# N6,N6,N6-Trimethyllysine (entries 1 to 164 of 328)

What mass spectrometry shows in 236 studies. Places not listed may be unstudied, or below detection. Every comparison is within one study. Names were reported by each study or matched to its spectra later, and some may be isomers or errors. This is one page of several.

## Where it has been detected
blood plasma (Homo sapiens) | 26 studies
urine (Homo sapiens) | 12 studies
blood plasma (Mus musculus) | 12 studies
blood serum (Mus musculus) | 12 studies
liver (Mus musculus) | 11 studies
blood serum (Homo sapiens) | 10 studies
cecal contents (Mus musculus) | 9 studies
heart (Mus musculus) | 9 studies
feces (Homo sapiens) | 7 studies
feces (Mus musculus) | 6 studies
gastrocnemius muscle (Mus musculus) | 5 studies
kidney (Mus musculus) | 4 studies
lung (Mus musculus) | 3 studies
brain (Mus musculus) | 3 studies
hippocampus (Rattus norvegicus) | 3 studies
feces (microbial community with Homo sapiens) | 3 studies
skeletal muscle (Bos taurus) | 2 studies
duodenum (Canis lupus familiaris) | 2 studies
ileum (Canis lupus familiaris) | 2 studies
colon (Canis lupus familiaris) | 2 studies
rectum (Canis lupus familiaris) | 2 studies
larva (Danio rerio) | 2 studies
A549 cells (Homo sapiens) | 2 studies
red blood cells (Homo sapiens) | 2 studies
liver (Homo sapiens) | 2 studies
blood (Mus musculus) | 2 studies
small intestine contents (Mus musculus) | 2 studies
cerebrospinal fluid (Mus musculus) | 2 studies
CD4+ T cells (Mus musculus) | 2 studies
cecum (Mus musculus) | 2 studies
colon contents (Mus musculus) | 2 studies
frontal cortex (Mus musculus) | 2 studies
right ventricle (Rattus norvegicus) | 2 studies
blood plasma (Rattus norvegicus) | 2 studies
lung (Rattus norvegicus) | 2 studies
cultured cells (Saccharomyces cerevisiae) | 2 studies
feces (microbial community with Mus musculus) | 2 studies
plant tissue (Albizia julibrissin) | 1 study
edible part (Allium cepa) | 1 study
edible part (Allium sativum) | 1 study
bulb (Allium sativum) | 1 study
cultured cells (Amycolatopsis japonicum) | 1 study
whole animal (Aphaenogaster picea) | 1 study
cultured cells (Aspergillus section Flavi) | 1 study
cultured cells (Bacteroides fragilis) | 1 study
cultured cells (Bacteroides thetaiotaomicron) | 1 study
edible part (Beta vulgaris) | 1 study
silkworm (Bombyx mori) | 1 study
blood plasma (Bos taurus) | 1 study
uterine fluid (Bos taurus) | 1 study
cultured cells (Candida albicans) | 1 study
blood serum (Canis lupus familiaris) | 1 study
MDCK cells (Canis lupus familiaris) | 1 study
blood plasma (Canis lupus familiaris) | 1 study
feces (Canis lupus familiaris) | 1 study
blood plasma (Capra hircus) | 1 study
milk (Capra hircus) | 1 study
edible part (Capsicum annuum) | 1 study
protonema (Ceratodon purpureus) | 1 study
plant tissue (Cucurbita moschata) | 1 study
plant tissue (Cycas revoluta) | 1 study
embryo (Danio rerio) | 1 study
brain (Danio rerio) | 1 study
eye (Danio rerio) | 1 study
fin (Danio rerio) | 1 study
heart (Danio rerio) | 1 study
intestine (Danio rerio) | 1 study
liver (Danio rerio) | 1 study
muscle (Danio rerio) | 1 study
blood serum (Danio rerio) | 1 study
head (Drosophila melanogaster) | 1 study
cultured cells (Eggerthella lenta) | 1 study
cultured cells (Fusobacterium nucleatum) | 1 study
latex (Hevea brasiliensis) | 1 study
A549 cells (Homo sapiens with Rickettsia parkeri) | 1 study
sputum (Homo sapiens) | 1 study
pancreas (Homo sapiens) | 1 study
HT-29 cells (Homo sapiens) | 1 study
cord blood plasma (Homo sapiens) | 1 study
blood serum (Homo sapiens with Plasmodium falciparum) | 1 study
fibroblasts (Homo sapiens) | 1 study
HK-2 cells (Homo sapiens) | 1 study
786-O cells (Homo sapiens) | 1 study
786-M1A cells (Homo sapiens) | 1 study
786-M2A cells (Homo sapiens) | 1 study
HOG cells (Homo sapiens) | 1 study
blood (Homo sapiens) | 1 study
neutrophils (Homo sapiens) | 1 study
thyroid (Homo sapiens) | 1 study
fallopian tube epithelial cells (Homo sapiens) | 1 study
ovarian cancer cells (Homo sapiens) | 1 study
UOK262 cells (Homo sapiens) | 1 study
left ventricle (Homo sapiens) | 1 study
prostate tumor xenograft (Homo sapiens with Mus musculus) | 1 study
esophagus (Homo sapiens) | 1 study
cerebrospinal fluid (Homo sapiens) | 1 study
primary tumor (Homo sapiens) | 1 study
metastatic tumor (Homo sapiens) | 1 study
JHOC-5 cells (Homo sapiens) | 1 study
HT-1080 cells (Homo sapiens) | 1 study
HEK293 cells (Homo sapiens) | 1 study
T cells (Homo sapiens) | 1 study
iPSC-derived microglia (Homo sapiens) | 1 study
CAR-T cells (Homo sapiens) | 1 study
red blood cells (Homo sapiens with Babesia divergens) | 1 study
IMR-90 cells (Homo sapiens) | 1 study
clear cell renal cell carcinoma (Homo sapiens) | 1 study
kidney (Homo sapiens) | 1 study
cerebellum (Homo sapiens) | 1 study
iPSC-derived neural progenitor cells (Homo sapiens) | 1 study
iPSC-derived forebrain neurons (Homo sapiens) | 1 study
iPSC-derived forebrain excitatory neurons (Homo sapiens) | 1 study
143B cells (Homo sapiens) | 1 study
143B cells (Homo sapiens with Saccharomyces cerevisiae) | 1 study
glioma stem cells (Homo sapiens) | 1 study
leaf (Lactuca sativa) | 1 study
whole plant (Leonurus japonicus) | 1 study
several tissues (Marchantia polymorpha) | 1 study
silage (Medicago sativa) | 1 study
cecal contents (Mesocricetus auratus) | 1 study
juvenile (Metacarcinus magister) | 1 study
blood plasma (Mirounga angustirostris) | 1 study
gut (Mus musculus) | 1 study
pancreatic islets (Mus musculus) | 1 study
duodenum content (Mus musculus) | 1 study
feces (Mus musculus with Bacteroides acidifaciens) | 1 study
feces (Mus musculus with Clostridia) | 1 study
feces (Mus musculus with Escherichia coli) | 1 study
cecal contents (Mus musculus with Clostridioides difficile) | 1 study
CD8+ T cells (Mus musculus) | 1 study
tumor interstitial fluid (Mus musculus) | 1 study
skeletal muscle (Mus musculus) | 1 study
soft tissue sarcoma (Mus musculus) | 1 study
cecal contents (Mus musculus with Bacteroides thetaiotaomicron with Collinsella aerofaciens with Eubacterium rectale with Parabacteroides distasonis with Edwardsiella tarda) | 1 study
cecal contents (Mus musculus with Bacteroides thetaiotaomicron with Collinsella aerofaciens with Eubacterium rectale with Parabacteroides distasonis with Edwardsiella tarda with Clostridium sporogenes) | 1 study
cecal contents (Mus musculus with Bacteroides thetaiotaomicron) | 1 study
cecal contents (Mus musculus with Clostridium sporogenes) | 1 study
cecal contents (Mus musculus with Anaerostipes sp.) | 1 study
cecal contents (Mus musculus with Citrobacter portucalensis) | 1 study
feces (Mus musculus with Bacteroides thetaiotaomicron with Collinsella aerofaciens with Eubacterium rectale with Parabacteroides distasonis with Edwardsiella tarda with Clostridium sporogenes) | 1 study
feces (Mus musculus with Bacteroides thetaiotaomicron) | 1 study
feces (Mus musculus with Clostridium sporogenes) | 1 study
feces (Mus musculus with Anaerostipes sp.) | 1 study
feces (Mus musculus with Citrobacter portucalensis) | 1 study
blood serum (Mus musculus with Anaerostipes sp.) | 1 study
blood serum (Mus musculus with Citrobacter portucalensis) | 1 study
urine (Mus musculus) | 1 study
urine (Mus musculus with Bacteroides thetaiotaomicron with Collinsella aerofaciens with Eubacterium rectale with Parabacteroides distasonis with Edwardsiella tarda) | 1 study
urine (Mus musculus with Bacteroides thetaiotaomicron with Collinsella aerofaciens with Eubacterium rectale with Parabacteroides distasonis with Edwardsiella tarda with Clostridium sporogenes) | 1 study
urine (Mus musculus with Bacteroides thetaiotaomicron) | 1 study
urine (Mus musculus with Clostridium sporogenes) | 1 study
urine (Mus musculus with Anaerostipes sp.) | 1 study
urine (Mus musculus with Citrobacter portucalensis) | 1 study
feces (Mus musculus with Bacteroides thetaiotaomicron with Collinsella aerofaciens with Eubacterium rectale with Parabacteroides distasonis with Edwardsiella tarda) | 1 study
blood serum (Mus musculus with Bacteroides thetaiotaomicron with Collinsella aerofaciens with Eubacterium rectale with Parabacteroides distasonis with Edwardsiella tarda) | 1 study
blood serum (Mus musculus with Bacteroides thetaiotaomicron with Collinsella aerofaciens with Eubacterium rectale with Parabacteroides distasonis with Edwardsiella tarda with Clostridium sporogenes) | 1 study
blood serum (Mus musculus with Bacteroides thetaiotaomicron) | 1 study
blood serum (Mus musculus with Clostridium sporogenes) | 1 study
blood plasma (Mus musculus with Plasmodium chabaudi) | 1 study
brown adipose tissue (Mus musculus) | 1 study
cecum (Mus musculus with Escherichia coli) | 1 study
tumor-infiltrating neutrophils (Mus musculus) | 1 study
cecum (Mus musculus with microbial community) | 1 study
intestinal epithelial cells (Mus musculus) | 1 study